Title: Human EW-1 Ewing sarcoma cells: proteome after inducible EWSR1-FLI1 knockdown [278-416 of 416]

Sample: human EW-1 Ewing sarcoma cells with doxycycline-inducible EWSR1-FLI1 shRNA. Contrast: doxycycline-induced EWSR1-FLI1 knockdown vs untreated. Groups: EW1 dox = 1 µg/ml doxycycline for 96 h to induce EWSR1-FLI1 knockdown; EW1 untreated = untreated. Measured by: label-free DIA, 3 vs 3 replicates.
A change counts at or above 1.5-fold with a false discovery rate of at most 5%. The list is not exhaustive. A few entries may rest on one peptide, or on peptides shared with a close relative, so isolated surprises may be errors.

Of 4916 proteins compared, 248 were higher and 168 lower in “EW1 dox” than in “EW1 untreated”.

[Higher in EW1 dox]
* Fibronectin type III and SPRY domain-containing protein 1 (FSD1) | 1.7-fold, 3/3 agree
* Fibronectin type III domain-containing protein 3B (FNDC3B) | 1.7-fold, 3/3 agree
* Allograft inflammatory factor 1-like (AIF1L) | 1.7-fold, 3/3 agree
* Hemicentin-1 (HMCN1) | 1.7-fold, 3/3 agree
* Methylcrotonoyl-CoA carboxylase beta chain, mitochondrial (MCCC2) | 1.7-fold, 3/3 agree
* Gamma-glutamyl hydrolase (GGH) | 1.7-fold, 3/3 agree
* 5-cytosine rRNA methyltransferase NSUN4 (NSUN4) | 1.7-fold, 3/3 agree
* CB1 cannabinoid receptor-interacting protein 1 (CNRIP1) | 1.7-fold, 3/3 agree
* ADP-ribose glycohydrolase MACROD1 (MACROD1) | 1.7-fold, 3/3 agree
* Microtubule-associated serine/threonine-protein kinase 3 (MAST3) | 1.7-fold, 3/3 agree
* Heparan-sulfate 6-O-sulfotransferase 2 (HS6ST2) | 1.7-fold, 3/3 agree
* Hydroxymethylglutaryl-CoA lyase, mitochondrial (HMGCL) | 1.7-fold, 3/3 agree
* Clusterin (CLU) | 1.7-fold, 3/3 agree
* Insulin-like growth factor 2 mRNA-binding protein 3 (IGF2BP3) | 1.7-fold, 3/3 agree
* Transmembrane protein 65 (TMEM65) | 1.7-fold, 3/3 agree
* Major vault protein (MVP) | 1.7-fold, 3/3 agree
* Transmembrane emp24 domain-containing protein 4 (TMED4) | 1.7-fold, 3/3 agree
* Cytosolic 10-formyltetrahydrofolate dehydrogenase (ALDH1L1) | 1.7-fold, 3/3 agree
* Voltage-dependent calcium channel subunit alpha-2/delta-1 (CACNA2D1) | 1.7-fold, 3/3 agree
* Glutathione S-transferase 3, mitochondrial (MGST3) | 1.7-fold, 3/3 agree
* Receptor expression-enhancing protein 3 (REEP3) | 1.7-fold, 3/3 agree
* Soluble lamin-associated protein of 75 kDa (FAM169A) | 1.7-fold, 3/3 agree
* CDP-diacylglycerol--glycerol-3-phosphate 3-phosphatidyltransferase, mitochondrial (PGS1) | 1.6-fold, 3/3 agree
* Inorganic pyrophosphatase 2, mitochondrial (PPA2) | 1.6-fold, 3/3 agree
* Protein transport protein Sec24D (SEC24D) | 1.6-fold, 3/3 agree
* Dehydrogenase/reductase SDR family member 6 (BDH2) | 1.6-fold, 3/3 agree
* Lysosomal protective protein (CTSA) | 1.6-fold, 3/3 agree
* Monoacylglycerol lipase ABHD6 (ABHD6) | 1.6-fold, 3/3 agree
* Isocitrate dehydrogenase [NADP], mitochondrial (IDH2) | 1.6-fold, 3/3 agree
* Plasma membrane calcium-transporting ATPase 1 (ATP2B1) | 1.6-fold, 3/3 agree
* Vesicle transport protein GOT1B (GOLT1B) | 1.6-fold, 3/3 agree
* Tapasin (TAPBP) | 1.6-fold, 3/3 agree
* AMSH-like protease (STAMBPL1) | 1.6-fold, 3/3 agree
* Macrophage-expressed gene 1 protein (MPEG1) | 1.6-fold, 3/3 agree
* Endoglin (ENG) | 1.6-fold, 3/3 agree
* Glyoxylate reductase/hydroxypyruvate reductase (GRHPR) | 1.6-fold, 3/3 agree
* Very long-chain specific acyl-CoA dehydrogenase, mitochondrial (ACADVL) | 1.6-fold, 3/3 agree
* Dihydropyrimidinase-related protein 3 (DPYSL3) | 1.6-fold, 3/3 agree
* Mitochondrial carrier homolog 2 (MTCH2) | 1.6-fold, 3/3 agree
* Peptidyl-prolyl cis-trans isomerase F, mitochondrial (PPIF) | 1.6-fold, 3/3 agree
* DnaJ homolog subfamily C member 3 (DNAJC3) | 1.6-fold, 3/3 agree
* Caveolae-associated protein 1 (CAVIN1) | 1.6-fold, 3/3 agree
* ER lumen protein-retaining receptor 1 (KDELR1) | 1.6-fold, 3/3 agree
* Integral membrane protein 2C (ITM2C) | 1.6-fold, 3/3 agree
* Ephrin type-A receptor 2 (EPHA2) | 1.6-fold, 3/3 agree
* GPI-anchor transamidase component PIGS (PIGS) | 1.6-fold, 3/3 agree
* Protein C-mannosyl-transferase DPY19L1 (DPY19L1) | 1.6-fold, 3/3 agree
* Protein transport protein Sec23A (SEC23A) | 1.6-fold, 3/3 agree
* Tubulin beta-2B chain (TUBB2B) | 1.6-fold, 3/3 agree
* Collagen alpha-1(XVIII) chain (COL18A1) | 1.6-fold, 3/3 agree
* LIM and calponin homology domains-containing protein 1 (LIMCH1) | 1.6-fold, 3/3 agree
* Oxysterol-binding protein-related protein 10 (OSBPL10) | 1.6-fold, 3/3 agree
* Phospholipid-transporting ATPase IF (ATP11B) | 1.6-fold, 3/3 agree
* Tubulin-specific chaperone cofactor E-like protein (TBCEL) | 1.6-fold, 3/3 agree
* Tetraspanin-3 (TSPAN3) | 1.6-fold, 3/3 agree
* Sorting nexin-6 (SNX6) | 1.6-fold, 3/3 agree
* TBC1 domain family member 17 (TBC1D17) | 1.6-fold, 3/3 agree
* Cartilage-associated protein (CRTAP) | 1.6-fold, 3/3 agree
* Epoxide hydrolase 1 (EPHX1) | 1.6-fold, 3/3 agree
* 1,4-alpha-glucan-branching enzyme (GBE1) | 1.6-fold, 3/3 agree
* PAX-interacting protein 1 (PAXIP1) | 1.6-fold, 3/3 agree
* Prenylcysteine oxidase 1 (PCYOX1) | 1.6-fold, 3/3 agree
* ADP-ribosylation factor-like protein 5B (ARL5B) | 1.6-fold, 3/3 agree
* 2-oxoisovalerate dehydrogenase subunit alpha, mitochondrial (BCKDHA) | 1.6-fold, 3/3 agree
* Nicastrin (NCSTN) | 1.6-fold, 3/3 agree
* Beta-1,4-galactosyltransferase 7 (B4GALT7) | 1.6-fold, 3/3 agree
* Filamin-B (FLNB) | 1.6-fold, 3/3 agree
* NADH-cytochrome b5 reductase 1 (CYB5R1) | 1.6-fold, 3/3 agree
* Serine/threonine-protein kinase MRCK beta (CDC42BPB) | 1.6-fold, 3/3 agree
* Deoxyribonuclease-2-alpha (DNASE2) | 1.6-fold, 3/3 agree
* Annexin A6 (ANXA6) | 1.6-fold, 3/3 agree
* Ubiquitin carboxyl-terminal hydrolase 22 (USP22) | 1.6-fold, 3/3 agree
* Protein MANBAL (MANBAL) | 1.5-fold, 3/3 agree
* Transmembrane emp24 domain-containing protein 7 (TMED7) | 1.5-fold, 3/3 agree
* ATPase WRNIP1 (WRNIP1) | 1.5-fold, 3/3 agree
* Centromere protein K (CENPK) | 1.5-fold, 3/3 agree
* Serpin B6 (SERPINB6) | 1.5-fold, 3/3 agree
* RNA-binding protein Musashi homolog 1 (MSI1) | 1.5-fold, 3/3 agree
* Neogenin (NEO1) | 1.5-fold, 3/3 agree
* Translocator protein (TSPO) | 1.5-fold, 3/3 agree
* Prolyl endopeptidase (PREP) | 1.5-fold, 3/3 agree
* Major facilitator superfamily domain-containing protein 10 (MFSD10) | 1.5-fold, 3/3 agree
* Protein phosphatase 1F (PPM1F) | 1.5-fold, 3/3 agree
* Perilipin-3 (PLIN3) | 1.5-fold, 3/3 agree
* Prolyl 3-hydroxylase 1 (P3H1) | 1.5-fold, 3/3 agree
* Ras-related protein Ral-B (RALB) | 1.5-fold, 3/3 agree
* Serum paraoxonase/arylesterase 2 (PON2) | 1.5-fold, 3/3 agree
* Enoyl-CoA hydratase, mitochondrial (ECHS1) | 1.5-fold, 3/3 agree
* DNA dC->dU-editing enzyme APOBEC-3C (APOBEC3C) | 1.5-fold, 3/3 agree
* Endothelin-converting enzyme 1 (ECE1) | 1.5-fold, 3/3 agree
* Endoplasmic reticulum metallopeptidase 1 (ERMP1) | 1.5-fold, 3/3 agree
* Deoxynucleoside triphosphate triphosphohydrolase SAMHD1 (SAMHD1) | 1.5-fold, 3/3 agree
* Alpha-actinin-4 (ACTN4) | 1.5-fold, 3/3 agree
* E3 ubiquitin-protein ligase MARCHF5 (MARCHF5) | 1.5-fold, 3/3 agree
* HLA class I histocompatibility antigen, alpha chain G (HLA-G) | 1.5-fold, 3/3 agree
* [Pyruvate dehydrogenase [acetyl-transferring]]-phosphatase 1, mitochondrial (PDP1) | 1.5-fold, 3/3 agree
* Plexin domain-containing protein 2 (PLXDC2) | 1.5-fold, 3/3 agree
* Electron transfer flavoprotein subunit beta (ETFB) | 1.5-fold, 3/3 agree
* CD81 antigen (CD81) | 1.5-fold, 3/3 agree
* Protein phosphatase 1L (PPM1L) | 1.5-fold, 3/3 agree
* NADH-cytochrome b5 reductase 3 (CYB5R3) | 1.5-fold, 3/3 agree
* Short/branched chain specific acyl-CoA dehydrogenase, mitochondrial (ACADSB) | 1.5-fold, 3/3 agree
* Nuclear valosin-containing protein-like (NVL) | 1.5-fold, 3/3 agree
* Chromatin-remodeling ATPase INO80 (INO80) | 1.5-fold, 3/3 agree
* Asparaginyl-tRNA synthetase (NARS2) | 1.5-fold, 3/3 agree
* Serine racemase (SRR) | 1.5-fold, 3/3 agree
* Cysteine desulfurase (NFS1) | 1.5-fold, 3/3 agree
* 2-oxoisovalerate dehydrogenase subunit beta, mitochondrial (BCKDHB) | 1.5-fold, 3/3 agree
* Runt-related transcription factor 3 (RUNX3) | 1.5-fold, 3/3 agree

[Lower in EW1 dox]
* CREB-binding protein (CREBBP) | 1.6-fold, 3/3 agree
* Vacuolar protein sorting-associated protein 35 (VPS35) | 1.6-fold, 3/3 agree
* Retinoblastoma-associated protein (RB1) | 1.6-fold, 3/3 agree
* Cyclin-dependent kinase 2 (CDK2) | 1.6-fold, 3/3 agree
* SWI/SNF-related matrix-associated actin-dependent regulator of chromatin subfamily A member 5 (SMARCA5) | 1.6-fold, 3/3 agree
* DNA topoisomerase 3-alpha (TOP3A) | 1.6-fold, 3/3 agree
* Protein phosphatase EYA3 (EYA3) | 1.6-fold, 3/3 agree
* Tumor necrosis factor receptor superfamily member 16 (NGFR) | 1.6-fold, 3/3 agree
* A-kinase anchor protein 1, mitochondrial (AKAP1) | 1.6-fold, 3/3 agree
* Polycomb protein SUZ12 (SUZ12) | 1.5-fold, 3/3 agree
* Striatin-3 (STRN3) | 1.5-fold, 3/3 agree
* Anillin (ANLN) | 1.5-fold, 3/3 agree
* Activator of basal transcription 1 (ABT1) | 1.5-fold, 3/3 agree
* Ribosomal oxygenase 2 (RIOX2) | 1.5-fold, 3/3 agree
* Zinc finger CCHC domain-containing protein 8 (ZCCHC8) | 1.5-fold, 3/3 agree
* Y-box-binding protein 2 (YBX2) | 1.5-fold, 3/3 agree
* HAUS augmin-like complex subunit 3 (HAUS3) | 1.5-fold, 3/3 agree
* Zinc finger CCCH-type with G patch domain-containing protein (ZGPAT) | 1.5-fold, 3/3 agree
* Chromodomain-helicase-DNA-binding protein 1 (CHD1) | 1.5-fold, 3/3 agree
* Autophagy protein 5 (ATG5) | 1.5-fold, 3/3 agree
* CD2 antigen cytoplasmic tail-binding protein 2 (CD2BP2) | 1.5-fold, 3/3 agree
* Targeting protein for Xklp2 (TPX2) | 1.5-fold, 3/3 agree
* Diacylglycerol kinase beta (DGKB) | 1.5-fold, 3/3 agree
* Endosialin (CD248) | 1.5-fold, 3/3 agree
* Polyunsaturated fatty acid 5-lipoxygenase (ALOX5) | 1.5-fold, 3/3 agree
* E3 ubiquitin-protein ligase CHIP (STUB1) | 1.5-fold, 3/3 agree
* Programmed cell death protein 10 (PDCD10) | 1.5-fold, 3/3 agree
* Ceruloplasmin (CP) | 1.5-fold, 3/3 agree
* Microtubule-associated protein tau (MAPT) | 1.5-fold, 3/3 agree
* ATP-binding cassette sub-family D member 3 (ABCD3) | 1.5-fold, 3/3 agree